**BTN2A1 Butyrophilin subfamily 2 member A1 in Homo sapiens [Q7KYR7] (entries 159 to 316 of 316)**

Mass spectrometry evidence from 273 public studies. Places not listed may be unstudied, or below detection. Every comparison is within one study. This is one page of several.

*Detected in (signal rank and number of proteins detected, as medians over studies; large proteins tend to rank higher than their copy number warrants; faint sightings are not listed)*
- NB1 cells  #5500 of 8300 (2 studies, 4600 to 6300)
- JJN-3 cells  #5500 of 8400 (1 study)
- RC-K8 cells  #5300 of 7800 (1 study)
- Mast97 cells  #5600 of 8700 (1 study)
- NCI-H929 cells  #5600 of 8500 (1 study)
- SEM cells  #5500 of 8100 (1 study)
- PSN1 cells  #5900 of 8900 (1 study)
- colorectal tumor  #6200 of 10000 (1 study)
- iPSC-derived macrophages  #6000 of 9100 (1 study)
- ovarian tumor  #6300 of 8900 (1 study)

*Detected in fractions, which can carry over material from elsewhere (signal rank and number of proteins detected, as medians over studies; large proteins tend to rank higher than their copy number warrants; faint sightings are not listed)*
- SUP-B15 cells, cell surface  #150 of 2300 (1 study)
- T128 cells, cell surface  #170 of 2800 (1 study)
- plasma cells, cell surface  #200 of 3500 (1 study)
- TOM-1 cells, cell surface  #160 of 2300 (1 study)
- OVCAR-8 cells, cell surface  #140 of 1300 (1 study)
- PANC-1 cells, cell surface  #160 of 1400 (1 study)
- B-ALL cell lines, cell surface  #130 of 750 (1 study)
- SEM cells, cell surface  #240 of 2400 (1 study)
- myeloma cell lines, cell surface  #170 of 850 (1 study)
- REH cells, cell surface  #280 of 2300 (1 study)
- pancreatic stellate cells, cell surface  #270 of 1800 (1 study)
- BEL-1 cells, cell surface  #310 of 2300 (1 study)
- MIA PaCa-2 cells, cell surface  #240 of 1300 (1 study)
- HFFF-TERT fibroblasts, cell surface  #330 of 1900 (2 studies, 300 to 350)
- BV-173 cells, cell surface  #390 of 2500 (1 study)
- N/TERT keratinocytes, cell surface  #420 of 2800 (1 study)
- KOPN-8 cells, cell surface  #400 of 2100 (1 study)
- SH-SY5Y cells, cell surface  #450 of 2300 (1 study)
- RS4;11 cells, cell surface  #480 of 2600 (1 study)
- RPMI 8226 cells, cell surface  #520 of 2900 (2 studies, 510 to 530)
- AMO-1 cells, cell surface  #530 of 3000 (2 studies, 410 to 660)
- HaCaT cells, cell surface  #320 of 1100 (1 study)
- L363 cells, cell surface  #540 of 3000 (1 study)
- lung adenocarcinoma cell lines, membranes  #490 of 2200 (1 study)
- Ewing sarcoma xenograft tumors, plasma membrane (Homo sapiens with Mus musculus)  #480 of 1800 (1 study)
- HEK293T cells, extracellular vesicles  #540 of 2100 (1 study)
- EBV B lymphoblastoid cells, cell surface  #610 of 2700 (1 study)
- MM.1S cells, cell surface  #660 of 2900 (1 study)
- ARH-77 cells, cell surface  #660 of 2500 (1 study)
- ARPE-19 cells, early endosomes  #750 of 2600 (1 study)
- metastatic melanoma tissue, extracellular vesicles  #1200 of 6000 (1 study)
- pancreatic cancer cell lines, cell surface  #910 of 3600 (1 study)
- MDA-MB-231 cells, membranes  #1100 of 4300 (1 study)
- NBL-S cells, plasma membrane  #1200 of 4800 (1 study)
- NB-EBC1 cells, plasma membrane  #1300 of 5000 (1 study)
- neuroblastoma xenograft, plasma membrane  #1300 of 4400 (1 study)
- glioblastoma cells, mitochondria-associated membranes  #1800 of 7500 (1 study)
- LAPC-4 cells, extracellular vesicles  #1600 of 5600 (1 study)
- fibroblasts, organelles (Homo sapiens with Murine respirovirus)  #1900 of 6700 (1 study)

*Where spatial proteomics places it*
- plasma membrane  U2OS cells, Flp-In 293 cells, MRC-5 cells, fibroblasts, HFFF2 cells, NCI-H322 cells, liver, HEK293 cells, SGBS preadipocytes, THP-1 cells, iNeurons, A549 cells

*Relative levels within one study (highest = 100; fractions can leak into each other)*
- central nervous system cancer cell lines 100, endometrium cancer cell lines 82, thyroid cancer cells 81, ovary cancer cell lines 79, down to haematopoietic and lymphoid cancer cell lines 34
- BT-549 cells 100, HCC1954 cells 74, HCC1187 cells 71, MCF7 cells 60, down to LCC2 cells 46
- SUM149PT cells 100, MDA-MB-157 cells 89, HCC38 cells 86, HCC1143 cells 59, down to HCC1419 cells 39
- MDA-MB-468 cells 100, MDA-MB-231 cells 95, BT-549 cells 83, HCC1937 cells 59, down to SUM185PE cells 39
- SUP-B15 cells cell surface 100, TOM-1 cells cell surface 97, SEM cells cell surface 62, REH cells cell surface 54, down to EBV B lymphoblastoid cells cell surface 18
- TALL-104 cells 100, SUP-B15 cells 85, Jurkat cells 78, ALL-PO cells 75, down to MOLT-14 cells 36
- TT cells 100, SU.86.86 cells 25, KYSE-270 cells 2
- fractions of trophectoderm stem cells: extracellular vesicles 100
- HEK293T cells 100, RPE1 cells 90, U2OS cells 59, HCT116 cells 21
- GIN31 cells 100, astrocytes 41, GIN8 cells 34
- GIN31 cells membranes 100, GIN8 cells membranes 46, GIN28 cells membranes 44, astrocytes membranes 43

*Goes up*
- human 22Rv1 prostate cancer cells | PeS-9 (4 µM, 48 h) vs DMSO vehicle | quantified only in PeS-9 48 h (n=3)
- human A549 cells | NS1 G184R vs NS1 G184 virus (S103/I106 background) | 1.9× (n=6)
- human A549 cells | NS1 G184R vs NS1 G184 virus (F103/M106 background) | 1.5× (n=6)
- human A549 cells | NS1 G184R vs NS1 G184 virus (dsRNA-binding mutant, F103/M106 background) | 1.8× (n=6)
- human acute myeloid leukaemia cells | TGS1 knockdown vs control shRNA | 1.6× (n=3)
- human Calu-3 lung adenocarcinoma cells | ancestral SARS-CoV-2 (7 days) vs UV-inactivated ancestral virus | 1.4× (n=3)
- human Calu-3 lung adenocarcinoma cells | alpha variant SARS-CoV-2 (7 days) vs not infected | 1.6× (n=3)
- differentiated epithelial cells of human colon organoids grown in vitro vs stem cells of human colon organoids grown in vitro | differentiated cells vs stem cells | 1.6× (n=3)
- cultured human cells | STM METTL3 inhibitor vs DMSO | 1.4× (n=4)
- human gingival fibroblasts cultured in vitro | HSV-1 infection 36 h vs 0 h | 1.8× (n=3)
- human gingival fibroblasts cultured in vitro | HSV-1 infection 48 h vs 0 h | 2.1× (n=3)
- human gingival fibroblasts cultured in vitro | HSV-1 infection 72 h vs 0 h | 2.4× (n=3)
- human HAP1 cells | NUP58 hypomorphic mutant clones vs empty vector control, both early passage | 1.8× (n=3)
- human HCT-116 colon cancer cells | CB039 (24 h) vs DMSO | 1.7× (n=4)
- human HCT116 cells with auxin-inducible degron-tagged UPF1 | auxin-induced UPF1 depletion (12 h) vs DMSO | 1.6× (n=3)
- human HCT116 cells with auxin-inducible degron-tagged UPF1 | auxin-induced UPF1 depletion (15 h) vs DMSO | 2.5× (n=5)
- human HCT116 cells with auxin-inducible degron-tagged UPF1 | auxin-induced UPF1 depletion (18 h) vs DMSO | 2.9× (n=5)
- human HCT116 cells with auxin-inducible degron-tagged UPF1 | auxin-induced UPF1 depletion (24 h) vs DMSO | 3.6× (n=4)
- mitochondria isolated from human HEK293 cells | GTPBP8 knockout vs wild type | 2.3× (n=3)
- human HEK293 cells | ATP5F1B knockout vs wild type | 1.5× (n=3)
- human HEK293 wild-type cells | hypoxia (1% O2, 1 week) vs normoxia (21% O2) | 1.8× (n=3)
- human HEK293T cells | chronic heat stress 39 °C for 1 day vs 37 °C, wild type | 1.9× (n=3)
- human HEK293T cells | chronic heat stress 39 °C for 4 days vs 37 °C, wild type | 2.1× (n=3)
- human HEK293T cells | chronic heat stress 39 °C for 1 day vs 37 °C, Hsp90α knockout | 1.8× (n=3)
- human HEK293T cells | chronic heat stress 39 °C for 4 days vs 37 °C, Hsp90α knockout | 2.4× (n=3); this study has 2 more such comparisons
- human HFF-1 foreskin fibroblasts | HCMV infection (48 h) vs mock, in wild-type cells | 2.2× (n=4)
- human HFF-1 foreskin fibroblasts | HCMV infection (72 h) vs mock, in wild-type cells | 2.3× (n=4)
- human HFF-1 foreskin fibroblasts | HCMV infection (48 h) vs mock, in ZAP knockout cells | 2.2× (n=4)
- human HFF-1 foreskin fibroblasts | HCMV infection (72 h) vs mock, in ZAP knockout cells | 2.4× (n=4)
- human HFFF-TERT fibroblasts | MG132 (from 2 h after infection) vs no MG132, in vaccinia virus infection at 12 h | 1.3× (n=3)
- H9 human embryonic stem cells differentiating into induced neurons by NGN2 induction | day 1 vs day 0 of neuronal differentiation | 1.7× (n=2)
- H9 human embryonic stem cells differentiating into induced neurons by NGN2 induction | day 2 vs day 0 of neuronal differentiation | 2× (n=2)
- H9 human embryonic stem cells differentiating into induced neurons by NGN2 induction | day 4 vs day 0 of neuronal differentiation | 1.6× (n=2)
- H9 human embryonic stem cells differentiating into induced neurons by NGN2 induction | day 6 vs day 0 of neuronal differentiation | 1.9× (n=2); this study has 3 more such comparisons
- human iPSC-derived NGN2-induced glial-free excitatory neurons (igNeurons) differentiated from iPSCs | 9 days of differentiation vs undifferentiated iPSCs | 4.1× (n=3)
- human iPSC-derived NGN2-induced glial-free excitatory neurons (igNeurons) differentiated from iPSCs | day 40 neurons vs undifferentiated iPSCs | 4.9× (n=3)
- human iPSC-derived cells carrying doxycycline-inducible NGN2, cultured feeder-free | day 7 of neuronal induction vs undifferentiated iPSCs | 4× (n=3)
- human iPSC-derived cells carrying doxycycline-inducible NGN2, cultured feeder-free | day 14 of neuronal induction vs undifferentiated iPSCs | 5.1× (n=3)
- human iPSC-derived endothelial cells vs human induced pluripotent stem cells | iPSC-derived endothelial cells (day 21) vs undifferentiated iPSCs | 4.7× (n=3)
- human KOLF2.1J iPSCs differentiated into neurons in culture | day 3 of neuronal differentiation vs undifferentiated iPSCs | 2.6× (n=5)
- human KOLF2.1J iPSCs differentiated into neurons in culture | day 7 of neuronal differentiation vs undifferentiated iPSCs | 3.7× (n=5)
- human KOLF2.1J iPSCs differentiated into neurons in culture | day 10 of neuronal differentiation vs undifferentiated iPSCs | 4.1× (n=5)
- human KOLF2.1J iPSCs differentiated into neurons in culture | day 14 of neuronal differentiation vs undifferentiated iPSCs | 4.4× (n=5); this study has 2 more such comparisons
- human Ff-I01 iPSCs differentiated into hepatocyte-like cells in 2D culture | day 4 of differentiation vs day 0 iPSCs | 1.9× (n=2)
- human Ff-I01 iPSCs differentiated into hepatocyte-like cells in 2D culture | day 7 of differentiation vs day 0 iPSCs | 3.8× (n=3)
- human Ff-I01 iPSCs differentiated into hepatocyte-like cells in 2D culture | day 9 of differentiation vs day 0 iPSCs | 3× (n=3)
- human Ff-I01 iPSCs differentiated into hepatocyte-like cells in 2D culture | day 11 of differentiation vs day 0 iPSCs | 2.6× (n=3); this study has 3 more such comparisons
- human LNCaP cells grown in charcoal-stripped serum medium | 10 nM R1881 vs ethanol vehicle | 1.9× (n=3)
- human MDA-MB-231 breast cancer cells | palbociclib (7 days) vs DMSO, in serum-containing medium | 1.4× (n=2)
- human MDA-MB-231 triple-negative breast cancer cells | radioresistant vs parental (radiosensitive) | 1.8× (n=3)
- human MDA-MB-468 breast cancer cells | CD44 siRNA knockdown vs control | 1.3× (n=3)
- human MO3.13 oligodendroglial cell line | PMA (96 h) vs untreated | 2× (n=3)
- human MO3.13 oligodendroglial cell line | PMA vs untreated | 1.6× (n=3)
- human pancreatic ductal adenocarcinoma cells | sotorasib plus JWJ-01-306 vs sotorasib alone (5 days) | 1.7× (n=3)
- human PC3 cells | compound T (48 h) vs DMSO | 1.6× (n=3)
- human ReNcell neural stem cells differentiated into neurons | day 8 vs day 0 of neuronal induction, 2D culture | 1.5× (n=2)
- human ReNcell neural stem cells differentiated into neurons | day 8 vs day 0 of neuronal induction, 3D culture | 1.4× (n=2)
- in vitro differentiated human SGBS adipocytes | 10 µM TBBPA vs DMSO (8 days) | 1.8× (n=4)
- human U1 promonocytic cells latently infected with HIV-1 | prostratin vs untreated | 1.6× (n=3)
- human U1 promonocytic cells latently infected with HIV-1 | DON vs untreated | 1.4× (n=3)
- human U1 promonocytic cells latently infected with HIV-1 | DON plus prostratin vs untreated | 1.9× (n=3)
- human U937 promonocytic cells | DON vs untreated | 1.7× (n=3)
- human U937 promonocytic cells | DON plus prostratin vs untreated | 2× (n=3)
- human VL-17A cells (HepG2 derivative overexpressing alcohol dehydrogenase and CYP2E1) | 100 mM ethanol for 48 h vs untreated | 1.7× (n=5)

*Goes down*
- human 22Rv1 prostate cancer cells vs human RWPE-1 benign prostate epithelial cells | 22Rv1 prostate cancer cells vs benign RWPE-1 cells, both in MEM | 1.6× (n=3)
- cerebrospinal fluid from human patients | subarachnoid hemorrhage vs control | 1.7× (n=4)
- human HCC827 lung adenocarcinoma cells | gefitinib-resistant HCC827/GR vs parental HCC827 | 1.7× (n=3)
- human FreeStyle 293-F (HEK293) suspension cells | AAV5 triple transfection (72 h) vs mock transfection | 2.4× (n=3)
- human induced pluripotent stem cells 201B7 vs human dermal fibroblasts HDF1388 in culture | iPSC 201B7 vs parental dermal fibroblasts | 2.7× (n=3)
- human induced pluripotent stem cells differentiated into keratinocytes in culture | day 17 of differentiation vs day 0 | 1.6× (n=5)
- pancreatic cells differentiated in vitro from human embryonic stem cell line HUES8 | day 59 duct-like organoids vs day 13 pancreatic progenitors | 1.3× (n=3)
- human induced pluripotent stem cell-derived retinal pigment epithelium monolayers | 48 h after enzymatic dissociation vs undissociated monolayer | 1.4× (n=3)
- human RWPE-1 benign prostate epithelial cells | KSFM vs MEM culture medium in RWPE-1 cells | 1.7× (n=3)
- urine of adult people | CKD stage 3 vs healthy controls | 3× (n=6)
- urine of adult people | CKD stage 5 vs healthy controls | 15× (n=6)
- urine of adult people | CKD stage 5 vs CKD stage 1 | 9× (n=9)

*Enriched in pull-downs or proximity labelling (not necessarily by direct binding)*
- surface-biotinylated proteins from immortalized human astrocyte cell line | biotin-labelled surface pull-down vs no-biotin control | quantified only in Astro biotin (n=3)
- streptavidin pull-downs of surface proximity-biotinylated proteins from human BLM melanoma cells | anti-PD-L1 proximity biotinylation pull-down vs IgG1 isotype control | 3.2× (n=3)
- human 293T cells | organic solvent extraction followed by Ti4+-IMAC capture vs total cell lysate | quantified only in Ti4+-IMAC capture (n=3)
- anti-FLAG pull-downs from human HEK293T cells co-expressing PLD3 and FICD | PLD3-FLAG pull-down vs untagged PLD3 control | quantified only in PLD3-FLAG bait (n=3)
- anti-FLAG pull-downs from human MDA-MB-231 cells | Flag-UBL3 pull-down vs Flag empty vector | quantified only in Flag-UBL3 (n=3)
- streptavidin pull-downs of cell-surface proximity-labelled human MEL562 melanoma cells | TLR7 probe vs IgG control | 18× (n=3)
- surface-biotinylated proteins from human NCH82 glioblastoma cells | biotin-labelled surface pull-down vs no-biotin control | quantified only in NCH82 biotin (n=3)
- streptavidin pull-downs from patient-derived glioblastoma culture U3017MG | surface-biotinylated capture vs control capture, hypoxia | quantified only in Surface hypoxia (n=3)
- NeutrAvidin pull-downs from polarized human T84 cell monolayers on transwell inserts | basolateral biotinylated pull-down vs non-biotinylated background | 7.4× (n=4)
- surface-biotinylated proteins from human U-87 MG glioblastoma cells | biotin-labelled surface pull-down vs no-biotin control | quantified only in U87 biotin (n=3)
- streptavidin pull-downs from human U87MG glioma cells | surface-biotinylated capture vs control capture, hypoxia | 6.2× (n=3)

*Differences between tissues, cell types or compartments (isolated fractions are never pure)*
- extracellular vesicles isolated by density gradient from postmortem brain tissue of individuals with Alzheimer's disease | density fraction 7 (mitochondria-enriched EVs) vs fraction 4 (endo-lysosomal-enriched EVs) | 1.6× lower (n=8)
- washed milk fat globules from human breast milk | milk fat globule membrane fraction vs intact milk fat globules | 3.3× higher (n=12)
- Homo sapiens cardiac progenitor cells extracellular vesicles | P1 subpopulation vs unfractionated bulk sEVs | 4.7× higher (n=4)
- Homo sapiens CD4+ T cells | membrane/organelle fraction vs cytosol, resting cells | 2.4× higher (n=3)
- extracellular vesicles from conditioned medium of human Jurkat cells | 30,000 g pellet vs 10,000 g pellet | 1.8× higher (n=3)
- extracellular vesicles from conditioned medium of human Jurkat cells | 100,000 g pellet vs 10,000 g pellet | 2.6× higher (n=3)
- extracellular vesicles from human MDA-MB-231 breast cancer cells | MoVes vs small EVs | 1.7× higher (n=3)
- Homo sapiens | islets vs exocrine tissue, non-pregnant | 2× higher (n=6)
- Homo sapiens trophectoderm stem cells | extracellular vesicles vs whole cell lysate | quantified only in EVs (n=6)

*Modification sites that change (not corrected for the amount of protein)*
- K313 ubiquitylation (GlyGly on lysine) (Q7KYR7): left atrial appendage tissue of patients undergoing cardiac valve surgery | atrial fibrillation vs sinus rhythm | 1.9× lower (n=3)